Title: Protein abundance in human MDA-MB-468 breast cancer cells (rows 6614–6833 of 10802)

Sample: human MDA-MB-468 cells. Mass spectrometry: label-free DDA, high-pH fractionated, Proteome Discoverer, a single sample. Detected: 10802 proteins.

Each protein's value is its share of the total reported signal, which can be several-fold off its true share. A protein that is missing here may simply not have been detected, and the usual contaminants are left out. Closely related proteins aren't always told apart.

Rank	Symbol	Protein	Share (ppm)
6614	SUOX	Sulfite oxidase, mitochondrial	6.3
6615	ADCY6	Adenylate cyclase type 6	6.3
6616	GUF1	Translation factor GUF1, mitochondrial	6.3
6617	PLD1	Phospholipase D1	6.3
6618	DNA2	DNA replication ATP-dependent helicase/nuclease DNA2	6.3
6619	SDHAF4	Succinate dehydrogenase assembly factor 4, mitochondrial	6.3
6620	PHF12	PHD finger protein 12	6.3
6621	RADX	RPA-related protein RADX	6.3
6622	HIVEP1	Zinc finger protein 40	6.3
6623	CDKN2A	Tumor suppressor ARF	6.3
6624	PLCD1	1-phosphatidylinositol 4,5-bisphosphate phosphodiesterase delta-1	6.3
6625	GAPDHS	Glyceraldehyde-3-phosphate dehydrogenase, testis-specific	6.3
6626	SLC9A7	Sodium/hydrogen exchanger 7	6.3
6627	FGFBP1	Fibroblast growth factor-binding protein 1	6.3
6628	SLC25A29	Mitochondrial basic amino acids transporter	6.3
6629	PUS7L	Pseudouridylate synthase PUS7L	6.3
6630	FANCG	Fanconi anemia group G protein	6.3
6631	PRKD1	Serine/threonine-protein kinase D1	6.3
6632	NAA38	N-alpha-acetyltransferase 38, NatC auxiliary subunit	6.3
6633	TAF8	Transcription initiation factor TFIID subunit 8	6.2
6634	FAM234A	Protein FAM234A	6.2
6635	UNC119	Protein unc-119 homolog A	6.2
6636	FTL	Ferritin light chain	6.2
6637	GGT1	Glutathione hydrolase 1 proenzyme	6.2
6638	TMEM177	Transmembrane protein 177	6.2
6639	CNOT8	CCR4-NOT transcription complex subunit 8	6.2
6640	TRPC4AP	Short transient receptor potential channel 4-associated protein	6.2
6641	AGAP3	Arf-GAP with GTPase, ANK repeat and PH domain-containing protein 3	6.2
6642	NME6	Nucleoside diphosphate kinase 6	6.2
6643	ZNF277	Zinc finger protein 277	6.2
6644	NEIL2	Endonuclease 8-like 2	6.2
6645	NAT1	Arylamine N-acetyltransferase 1	6.2
6646	RELT	Tumor necrosis factor receptor superfamily member 19L	6.2
6647	CHST3	Carbohydrate sulfotransferase 3	6.2
6648	PKN3	Serine/threonine-protein kinase N3	6.2
6649	COX7B	Cytochrome c oxidase subunit 7B, mitochondrial	6.2
6650	TMEM230	Transmembrane protein 230	6.2
6651	SMCR8	Guanine nucleotide exchange protein SMCR8	6.2
6652	C2CD3	C2 domain-containing protein 3	6.2
6653	PIK3R3	Phosphatidylinositol 3-kinase regulatory subunit gamma	6.2
6654	TRMT10A	tRNA methyltransferase 10 homolog A	6.2
6655	GMFG	Glia maturation factor gamma	6.2
6656	CDC45	Cell division control protein 45 homolog	6.2
6657	SEMA4G	Semaphorin-4G	6.2
6658	TMEM168	Transmembrane protein 168	6.2
6659	FAM117B	Protein FAM117B	6.2
6660	TIMM17A	Mitochondrial import inner membrane translocase subunit Tim17-A	6.2
6661	DPY19L4	Probable C-mannosyltransferase DPY19L4	6.1
6662	CBX2	Chromobox protein homolog 2	6.1
6663	ERF	ETS domain-containing transcription factor ERF	6.1
6664	TMEM126B	Complex I assembly factor TMEM126B, mitochondrial	6.1
6665	GPD1	Glycerol-3-phosphate dehydrogenase [NAD(+)], cytoplasmic	6.1
6666	CCDC102A	Coiled-coil domain-containing protein 102A	6.1
6667	STK25	Serine/threonine-protein kinase 25	6.1
6668	TUBB8B	Tubulin beta 8B	6.1
6669	MMP24OS	Protein MMP24OS	6.1
6670	STOX1	Storkhead-box protein 1	6.1
6671	APBA2	Amyloid-beta A4 precursor protein-binding family A member 2	6.1
6672	DCBLD2	Discoidin, CUB and LCCL domain-containing protein 2	6.1
6673	GRK5	G protein-coupled receptor kinase 5	6.1
6674	RBM3	RNA-binding protein 3	6.1
6675	MANEAL	Glycoprotein endo-alpha-1,2-mannosidase-like protein	6.1
6676	AMD1	S-adenosylmethionine decarboxylase proenzyme	6.1
6677	SYTL2	Synaptotagmin-like protein 2	6.1
6678	CCNL2	Cyclin-L2	6.1
6679	IQSEC2	IQ motif and SEC7 domain-containing protein 2	6.1
6680	MIEN1	Migration and invasion enhancer 1	6.1
6681	ALKBH2	DNA oxidative demethylase ALKBH2	6.1
6682	YIPF1	Protein YIPF1	6.1
6683	LRP4	Low-density lipoprotein receptor-related protein 4	6
6684	MAD2L1BP	MAD2L1-binding protein	6
6685	SETD1B	Histone-lysine N-methyltransferase SETD1B	6
6686	ACTMAP	Actin maturation protease	6
6687	SECISBP2L	Selenocysteine insertion sequence-binding protein 2-like	6
6688	GPATCH2	G patch domain-containing protein 2	6
6689	RFT1	Man(5)GlcNAc(2)-PP-dolichol translocation protein RFT1	6
6690	TSPAN14	Tetraspanin-14	6
6691	KLHDC3	Kelch domain-containing protein 3	6
6692	SDHD	Succinate dehydrogenase [ubiquinone] cytochrome b small subunit, mitochondrial	6
6693	FOSL2	Fos-related antigen 2	6
6694	TRAF3IP2	E3 ubiquitin ligase TRAF3IP2	6
6695	SNRPF	Small nuclear ribonucleoprotein F	6
6696	RAD51C	DNA repair protein RAD51 homolog 3	6
6697	PIGX	GPI alpha-1,4-mannosyltransferase I, stabilizing subunit	6
6698	PLAAT3	Phospholipase A and acyltransferase 3	6
6699	GALNT18	Polypeptide N-acetylgalactosaminyltransferase 18	6
6700	SNX13	Sorting nexin-13	6
6701	ITPRIP	Inositol 1,4,5-trisphosphate receptor-interacting protein	6
6702	ERAP2	Endoplasmic reticulum aminopeptidase 2	6
6703	GLRX2	Glutaredoxin-2, mitochondrial	6
6704	XXYLT1	Xyloside xylosyltransferase 1	6
6705	DSTYK	Dual serine/threonine and tyrosine protein kinase	6
6706	GNPTG	N-acetylglucosamine-1-phosphotransferase subunit gamma	6
6707	PDZRN3	E3 ubiquitin-protein ligase PDZRN3	6
6708	INO80C	INO80 complex subunit C	5.9
6709	ZNF395	Zinc finger protein 395	5.9
6710	IFT22	Intraflagellar transport protein 22 homolog	5.9
6711	ZFYVE21	Zinc finger FYVE domain-containing protein 21	5.9
6712	CEP164	Centrosomal protein of 164 kDa	5.9
6713	NAALADL2	Inactive N-acetylated-alpha-linked acidic dipeptidase-like protein 2	5.9
6714	FGFR1OP2	FGFR1 oncogene partner 2	5.9
6715	ADGRA3	Adhesion G protein-coupled receptor A3	5.9
6716	ZNF3	Zinc finger protein 3	5.9
6717	CYSTM1	Cysteine-rich and transmembrane domain-containing protein 1	5.9
6718	NNMT	Nicotinamide N-methyltransferase	5.9
6719	SGTB	Small glutamine-rich tetratricopeptide repeat-containing protein beta	5.9
6720	CDK8	Cyclin-dependent kinase 8	5.9
6721	TBC1D8	TBC1 domain family member 8	5.9
6722	MZT1	Mitotic-spindle organizing protein 1	5.9
6723	UBE2D2	Ubiquitin-conjugating enzyme E2 D2	5.9
6724	MBOAT1	Membrane-bound glycerophospholipid O-acyltransferase 1	5.9
6725	MCL1	Induced myeloid leukemia cell differentiation protein Mcl-1	5.9
6726	SARM1	NAD(+) hydrolase SARM1	5.9
6727	CCHCR1	Coiled-coil alpha-helical rod protein 1	5.9
6728	ENTPD6	Ectonucleoside triphosphate diphosphohydrolase 6	5.9
6729	ARHGAP31	Rho GTPase-activating protein 31	5.9
6730	CARD9	Caspase recruitment domain-containing protein 9	5.9
6731	ANKRD26	Ankyrin repeat domain-containing protein 26	5.9
6732	PKD2	Polycystin-2	5.9
6733	KIF5C	Kinesin heavy chain isoform 5C	5.9
6734	WDR20	WD repeat-containing protein 20	5.9
6735	ZNF184	Zinc finger protein 184	5.9
6736	PEX7	Peroxisomal targeting signal 2 receptor	5.9
6737	CENPL	Centromere protein L	5.9
6738	EPC2	Enhancer of polycomb homolog 2	5.8
6739	TSEN2	tRNA-splicing endonuclease subunit Sen2	5.8
6740	ZSWIM9	Uncharacterized protein ZSWIM9	5.8
6741	B3GALT6	Beta-1,3-galactosyltransferase 6	5.8
6742	NDUFAF5	Arginine-hydroxylase NDUFAF5, mitochondrial	5.8
6743	TIGD2	Tigger transposable element-derived protein 2	5.8
6744	SLC38A9	Neutral amino acid transporter 9	5.8
6745	GPS2	G protein pathway suppressor 2	5.8
6746	TNS2	Tensin-2	5.8
6747	YIPF4	Protein YIPF4	5.8
6748	PHLPP1	PH domain leucine-rich repeat-containing protein phosphatase 1	5.8
6749	ARRB2	Beta-arrestin-2	5.8
6750	MGAT4B	Alpha-1,3-mannosyl-glycoprotein 4-beta-N-acetylglucosaminyltransferase B	5.8
6751	POLG2	DNA polymerase subunit gamma-2	5.8
6752	AIRIM	AFG2-interacting ribosome maturation factor	5.8
6753	ITGB2	Integrin beta-2	5.8
6754	LYNX1	Ly-6/neurotoxin-like protein 1	5.8
6755	IL13RA1	Interleukin-13 receptor subunit alpha-1	5.8
6756	DENND4B	DENN domain-containing protein 4B	5.8
6757	IRS1	Insulin receptor substrate 1	5.8
6758	FBXO2	F-box only protein 2	5.8
6759	ZNF280D	Zinc finger protein 280D	5.8
6760	GTF2A2	Transcription initiation factor IIA subunit 2	5.8
6761	SLC7A6OS	Probable RNA polymerase II nuclear localization protein SLC7A6OS	5.8
6762	LAMB3	Laminin subunit beta-3	5.8
6763	ZNF503	Zinc finger protein 503	5.8
6764	CHFR	E3 ubiquitin-protein ligase CHFR	5.8
6765	COA5	Cytochrome c oxidase assembly factor 5	5.8
6766	FITM2	Acyl-coenzyme A diphosphatase FITM2	5.8
6767	SLC39A11	Zinc transporter ZIP11	5.8
6768	ATP11C	Phospholipid-transporting ATPase IG	5.8
6769	FIS1	Mitochondrial fission 1 protein	5.8
6770	DDR2	Discoidin domain-containing receptor 2	5.7
6771	CEACAM1	Cell adhesion molecule CEACAM1	5.7
6772	SULT1A1	Sulfotransferase 1A1	5.7
6773	CUEDC2	CUE domain-containing protein 2	5.7
6774	GMFB	Glia maturation factor beta	5.7
6775	TMCC1	Transmembrane and coiled-coil domains protein 1	5.7
6776	ZFYVE9	Zinc finger FYVE domain-containing protein 9	5.7
6777	NDUFAF6	NADH dehydrogenase (ubiquinone) complex I, assembly factor 6	5.7
6778	SULT1E1	Sulfotransferase 1E1	5.7
6779	ALKBH6	Probable RNA/DNA demethylase ALKBH6	5.7
6780	DCUN1D4	DCN1-like protein 4	5.7
6781	DTX4	E3 ubiquitin-protein ligase DTX4	5.7
6782	ERCC4	DNA repair endonuclease XPF	5.7
6783	SARDH	Sarcosine dehydrogenase, mitochondrial	5.7
6784	KIAA1191	Putative monooxygenase p33MONOX	5.7
6785	DDHD1	Phospholipase DDHD1	5.7
6786	PDCL	Phosducin-like protein	5.7
6787	EBAG9	Receptor-binding cancer antigen expressed on SiSo cells	5.7
6788	RASSF1	Ras association domain-containing protein 1	5.6
6789	CARNMT1	Carnosine N-methyltransferase	5.6
6790	RWDD4	RWD domain-containing protein 4	5.6
6791	ENC1	Ectoderm-neural cortex protein 1	5.6
6792	MED28	Mediator of RNA polymerase II transcription subunit 28	5.6
6793	USP37	Ubiquitin carboxyl-terminal hydrolase 37	5.6
6794	NDUFB2	NADH dehydrogenase [ubiquinone] 1 beta subcomplex subunit 2, mitochondrial	5.6
6795	DAP	Death-associated protein 1	5.6
6796	TICRR	Treslin	5.6
6797	SHROOM1	Protein Shroom1	5.6
6798	CYLD	Ubiquitin carboxyl-terminal hydrolase CYLD	5.6
6799	JADE3	Protein Jade-3	5.6
6800	PLXNA3	Plexin-A3	5.6
6801	ADCY9	Adenylate cyclase type 9	5.6
6802	RHBDF1	Inactive rhomboid protein 1	5.6
6803	KLHL26	Kelch-like protein 26	5.6
6804	APEX2	DNA-(apurinic or apyrimidinic site) endonuclease 2	5.6
6805	TENT2	Poly(A) RNA polymerase GLD2	5.6
6806	RBKS	Ribokinase	5.6
6807	PLCD3	1-phosphatidylinositol 4,5-bisphosphate phosphodiesterase delta-3	5.6
6808	RGS7	Regulator of G-protein signaling 7	5.6
6809	PIGH	Phosphatidylinositol N-acetylglucosaminyltransferase subunit H	5.6
6810	GRB10	Growth factor receptor-bound protein 10	5.6
6811	ULBP2	UL16-binding protein 2	5.6
6812	CTBS	Di-N-acetylchitobiase	5.6
6813	RBL1	Retinoblastoma-like protein 1	5.6
6814	PRR36	Proline-rich protein 36	5.6
6815	SULF2	Extracellular sulfatase Sulf-2	5.5
6816	CAPN15	Calpain-15	5.5
6817	EAPP	E2F-associated phosphoprotein	5.5
6818	INPP5D	Phosphatidylinositol 3,4,5-trisphosphate 5-phosphatase 1	5.5
6819	SUV39H2	Histone-lysine N-methyltransferase SUV39H2	5.5
6820	STS	Steryl-sulfatase	5.5
6821	VPS54	Vacuolar protein sorting-associated protein 54	5.5
6822	NUBPL	Iron-sulfur cluster transfer protein NUBPL	5.5
6823	MECOM	Histone-lysine N-methyltransferase MECOM	5.5
6824	MBP	Myelin basic protein	5.5
6825	ZSCAN21	Zinc finger and SCAN domain-containing protein 21	5.5
6826	ACSL5	Long-chain-fatty-acid--CoA ligase 5	5.5
6827	CDS1	Phosphatidate cytidylyltransferase 1	5.5
6828	TXNDC16	Thioredoxin domain-containing protein 16	5.5
6829	RB1	Retinoblastoma-associated protein	5.5
6830	SZT2	KICSTOR complex protein SZT2	5.5
6831	CISD3	CDGSH iron-sulfur domain-containing protein 3, mitochondrial	5.5
6832	NSMCE4A	Non-structural maintenance of chromosomes element 4 homolog A	5.5
6833	EVI5L	EVI5-like protein	5.5